== 5-Hydroxymethyl-4-methyluracil ==

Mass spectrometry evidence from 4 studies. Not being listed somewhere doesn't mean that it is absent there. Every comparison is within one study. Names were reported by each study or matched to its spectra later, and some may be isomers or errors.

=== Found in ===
blood plasma (Homo sapiens) | 2 studies
feces (Homo sapiens) | 1 study
feces (microbial community with Homo sapiens) | 1 study

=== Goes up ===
feces of infants and young children | age 24 months vs birth | 9.7× (n=40)

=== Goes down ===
feces of infants and young children | age 2 months vs birth | 3.3× (n=40)